# Drosophila melanogaster Uncharacterized protein, isoform K (CG33205)

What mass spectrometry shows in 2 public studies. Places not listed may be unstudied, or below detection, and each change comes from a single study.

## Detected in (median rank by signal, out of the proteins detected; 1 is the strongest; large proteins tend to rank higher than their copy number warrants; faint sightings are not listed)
* female reproductive tract [no. 120 of 1700 (1 study)]
* male accessory gland [no. 1000 of 1500 (1 study)]
* whole body [no. 1800 of 3100 (1 study)]